**H3BN98 40S ribosomal protein S15a, Homo sapiens**

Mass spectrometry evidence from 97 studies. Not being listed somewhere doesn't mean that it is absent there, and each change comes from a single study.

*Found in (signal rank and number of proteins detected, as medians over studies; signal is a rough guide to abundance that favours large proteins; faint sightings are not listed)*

* T-ALL cells | no. 200 of 7500 (1 study)
* soleus muscle | no. 180 of 5800 (1 study)
* pancreatic islets | no. 390 of 4700 (1 study)
* hepatic progenitor cells | no. 380 of 3400 (1 study)
* IMR-90 cells | no. 590 of 7500 (1 study)
* coronary artery smooth muscle cells | no. 460 of 3600 (2 studies, 430 to 490)
* K029A cells | no. 640 of 6600 (1 study)
* ACH-3P cells | no. 440 of 2600 (1 study)
* SKOV3-IP1 cells | no. 720 of 6300 (1 study)
* hepatocyte-like cells | no. 520 of 3300 (1 study)
* OCI-Ly1 cells | no. 900 of 7900 (1 study)
* metastatic tumor | no. 480 of 2100 (1 study)
* ocular surface | no. 450 of 1600 (1 study)
* hepatocytes | no. 720 of 3800 (4 studies, 570 to 940)
* mature monocyte-derived dendritic cells | no. 780 of 3800 (1 study)
* monocyte-derived mature dendritic cells | no. 800 of 3900 (1 study)
* urothelial cells (Homo sapiens with BK polyomavirus) | no. 1100 of 7500 (1 study)
* monocyte-derived mature dendritic cells (Homo sapiens with Human alphaherpesvirus 2) | no. 840 of 3900 (1 study)
* mature monocyte-derived dendritic cells (Homo sapiens with human herpesvirus 2) | no. 860 of 3800 (1 study)
* urothelial cells | no. 1200 of 7500 (1 study)
* Hs 578T cells | no. 1100 of 5800 (1 study)
* mature monocyte-derived dendritic cells (Homo sapiens with human herpesvirus 1) | no. 890 of 3800 (1 study)
* monocyte-derived mature dendritic cells (Homo sapiens with Human alphaherpesvirus 1) | no. 920 of 3900 (1 study)
* NUGC-4 cells | no. 710 of 2300 (1 study)
* lung microvascular endothelial cells | no. 1000 of 4600 (1 study)
* renal proximal tubular epithelial cells (Homo sapiens with BK polyomavirus) | no. 1300 of 7500 (1 study)
* BEAS-2B cells | no. 770 of 2500 (1 study)
* red blood cells | no. 360 of 550 (1 study)
* GAMG cells | no. 1400 of 7400 (1 study)
* craniopharyngioma | no. 1200 of 5300 (1 study)
* semen | no. 700 of 1800 (1 study)
* renal proximal tubular epithelial cells | no. 1400 of 7500 (1 study)
* HGEK-16 gingival keratinocytes (Homo sapiens with Aggregatibacter aphrophilus with Aggregatibacter actinomycetemcomitans) | no. 950 of 3300 (1 study)
* hTERT-BJ-5ta fibroblasts | no. 800 of 2300 (1 study)
* hepatocyte spheroids | no. 1000 of 3700 (1 study)
* MKN45 cells | no. 840 of 2400 (1 study)
* retina | no. 780 of 2100 (1 study)
* pluripotent stem cell-derived neurons | no. 1100 of 4100 (1 study)
* HGEK-16 gingival keratinocytes | no. 1000 of 3100 (1 study)
* U-87 MG cells | no. 1600 of 7400 (1 study)
* intestinal epithelial cell monolayers | no. 1400 of 5500 (1 study)
* HGEK-16 gingival keratinocytes (Homo sapiens with Aggregatibacter actinomycetemcomitans) | no. 1100 of 3300 (1 study)
* OE33 cells | no. 1400 of 5500 (1 study)
* MDA-MB-468 cells | no. 1400 of 5000 (2 studies, 870 to 1900)
* mitral valve | no. 1100 of 3000 (1 study)
* HFE145 cells | no. 960 of 2400 (1 study)
* iPSC-derived dopaminergic neurons | no. 1900 of 8800 (1 study)
* cultured cancer cells | no. 1900 of 8300 (1 study)
* HGEK-16 gingival keratinocytes (Homo sapiens with Aggregatibacter aphrophilus) | no. 1200 of 3300 (1 study)
* ascending colon | no. 1000 of 2300 (1 study)
* HUVEC-CS cells | no. 1600 of 5900 (1 study)
* HaCaT cells | no. 2100 of 8400 (1 study)
* temporal artery | no. 1500 of 4200 (1 study)
* SK-N-BE(2) cells | no. 2000 of 6800 (2 studies, 1400 to 2600)
* MelJuso cells | no. 1400 of 3400 (1 study)
* BPH1 cells | no. 1000 of 1600 (1 study)
* SK-N-SH cells | no. 1500 of 3300 (1 study)
* U251 cells | no. 1900 of 5400 (1 study)
* KGN cells | no. 1700 of 4100 (1 study)
* SK-N-SH cells (Homo sapiens with West Nile virus) | no. 1600 of 3200 (1 study)
* enteroids | no. 2200 of 6300 (1 study)
* SK-N-SH cells (Homo sapiens with Japanese encephalitis virus) | no. 1600 of 3200 (1 study)
* H4 neuroglioma cells | no. 1700 of 3500 (1 study)
* OVCAR-3 cells | no. 1300 of 2100 (1 study)
* UPMD2 cells | no. 1700 of 3200 (1 study)
* ChiPS4 cells | no. 1900 of 3900 (1 study)
* HCT116 cells | no. 2300 of 5300 (8 studies, middle half 1000 to 3200)
* colon mucosa | no. 1800 of 3300 (1 study)
* CD4+ T cells | no. 2000 of 4200 (1 study)
* brain | no. 2300 of 5100 (1 study)
* uterine fluid | no. 1700 of 2400 (1 study)
* kidney cortex | no. 1900 of 3100 (1 study)
* occipital artery | no. 2300 of 4200 (1 study)
* lung tumor | no. 2200 of 3400 (1 study)
* PNT1A cells | no. 2800 of 5300 (1 study)
* MOLT-4 cells | no. 3100 of 6100 (1 study)
* prefrontal cortex | no. 3700 of 8500 (1 study)
* U937 cells | no. 2800 of 4900 (1 study)
* ovarian tumor | no. 3500 of 7300 (1 study)
* Ramos cells | no. 3300 of 6600 (1 study)
* N/TERT keratinocytes | no. 2900 of 4700 (1 study)
* JeKo-1 cells | no. 3200 of 5500 (1 study)
* acute myeloid leukemia cells | no. 2900 of 4300 (1 study)
* naive T cells | no. 3200 of 5400 (1 study)
* A549 cells (Homo sapiens with Influenza A virus) | no. 3300 of 5600 (1 study)
* 22Rv1 cells | no. 3400 of 5200 (1 study)
* tonsil | no. 3400 of 5000 (1 study)
* pancreatic tumor | no. 4300 of 7600 (1 study)
* memory T cells | no. 3700 of 5500 (1 study)
* LM2 cells | no. 4500 of 7400 (1 study)
* MM.1S cells | no. 4900 of 8300 (1 study)
* MD55A3 cells | no. 4900 of 7700 (1 study)
* ARPE-19 cells | no. 5200 of 8300 (1 study)

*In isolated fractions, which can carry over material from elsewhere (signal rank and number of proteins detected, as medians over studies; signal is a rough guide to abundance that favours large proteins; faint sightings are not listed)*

* liver, microsomes | no. 320 of 3800 (1 study)
* lung adenocarcinoma cell lines, membranes | no. 260 of 2200 (1 study)
* HEK293T cells, mitochondria | no. 520 of 2900 (1 study)
* induced pluripotent stem cells, mitochondria-enriched membranes | no. 590 of 3300 (1 study)
* cerebral cortex, microvessels | no. 810 of 6100 (1 study)
* white matter, extracellular vesicles | no. 870 of 3500 (1 study)

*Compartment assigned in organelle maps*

* endoplasmic reticulum | HEK293 cells

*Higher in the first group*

* day 7 of neuronal differentiation vs undifferentiated iPSCs — human KOLF2.1J iPSCs differentiated into neurons in culture — 6.9x (n=5)
* day 14 of neuronal differentiation vs undifferentiated iPSCs — human KOLF2.1J iPSCs differentiated into neurons in culture — 4.7x (n=5)
* day 21 of neuronal differentiation vs undifferentiated iPSCs — human KOLF2.1J iPSCs differentiated into neurons in culture — 5.2x (n=5)
* day 3 vs day 0 of doxycycline-induced NGN3 differentiation — human NGN3-inducible iPSC-derived neurons (NGN3m line) differentiated in culture — 1.6x (n=3)
* day 5 vs day 0 of doxycycline-induced NGN3 differentiation — human NGN3-inducible iPSC-derived neurons (NGN3m line) differentiated in culture — 1.9x (n=3)
* day 4 of differentiation vs day 0 iPSCs — human Ff-I01 iPSCs differentiated into hepatocyte-like cells in 2D culture — 2.2x (n=2)
* day 7 of differentiation vs day 0 iPSCs — human Ff-I01 iPSCs differentiated into hepatocyte-like cells in 2D culture — 2.6x (n=3)
* day 9 of differentiation vs day 0 iPSCs — human Ff-I01 iPSCs differentiated into hepatocyte-like cells in 2D culture — 2x (n=3)
* day 11 of differentiation vs day 0 iPSCs — human Ff-I01 iPSCs differentiated into hepatocyte-like cells in 2D culture — 2.2x (n=3); this study has 3 more such comparisons
* CL1-5 cell line vs CL1-0 cell line — membrane proteins from human lung adenocarcinoma cell lines — 1.7x (n=3)
* acinar cell carcinoma vs normal — formalin-fixed paraffin-embedded pancreas tissue from people — 1.8x (n=9)
* pancreatic ductal adenocarcinoma vs normal — formalin-fixed paraffin-embedded pancreas tissue from people — 2.6x (n=9)
* 500 nM brequinar (7 days) vs DMSO — human PaTu-8902 pancreatic cancer cells — 1.5x (n=3)
* 5 uM brequinar (7 days) vs DMSO — human PaTu-8902 pancreatic cancer cells — 1.5x (n=3)

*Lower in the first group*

* 25 µM mitragynine (24 h) vs DMSO vehicle — human HT-29 colorectal adenocarcinoma cells — 2.7x (n=5)
* 50 µM mitragynine (24 h) vs DMSO vehicle — human HT-29 colorectal adenocarcinoma cells — 2.7x (n=5)
* day 2 vs day 0 of neuronal differentiation — H9 human embryonic stem cells differentiating into induced neurons by NGN2 induction — 1.3x (n=2)
* day 4 vs day 0 of neuronal differentiation — H9 human embryonic stem cells differentiating into induced neurons by NGN2 induction — 1.7x (n=2)
* day 6 vs day 0 of neuronal differentiation — H9 human embryonic stem cells differentiating into induced neurons by NGN2 induction — 1.8x (n=2)
* day 8 vs day 0 of neuronal differentiation — H9 human embryonic stem cells differentiating into induced neurons by NGN2 induction — 1.5x (n=2); this study has 2 more such comparisons
* pomalidomide (24 h) vs DMSO — human MM.1S multiple myeloma cells — 1.4x (n=2)
* 500 nM decitabine vs untreated — human SKOV3-IP1 ovarian cancer cells — 2.1x (n=3)

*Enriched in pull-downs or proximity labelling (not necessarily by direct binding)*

* ER-tag anti-HA IP vs control-tag IP — human HEK293T cells expressing EMC3-mScarlet epitope-tag constructs — 30x (n=3)
* OB-b3 probe (1 µM) vs null probe (20 µM) — biotin-azide Neutravidin pull-downs of photo-crosslinked probe-labelled proteins from human SJSA-1 cells — quantified only in OB-b3 probe (n=4)
* OP-1 probe (10 µM) vs null probe (20 µM) — biotin-azide Neutravidin pull-downs of photo-crosslinked probe-labelled proteins from human SJSA-1 cells — quantified only in OP-1 probe (n=4)
* PP-2 probe (5 µM) vs null probe (20 µM) — biotin-azide Neutravidin pull-downs of photo-crosslinked probe-labelled proteins from human SJSA-1 cells — quantified only in PP-2 probe (n=4)
* probe PP-2 vs parent compound without probe — biotin-neutravidin enrichments of photo-crosslinked, clicked proteins from human SJSA-1 osteosarcoma cells — quantified only in probe (n=4)

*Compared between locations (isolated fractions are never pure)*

* fibroblasts vs embryonic stem cells — Homo sapiens — 1.6x higher (n=3)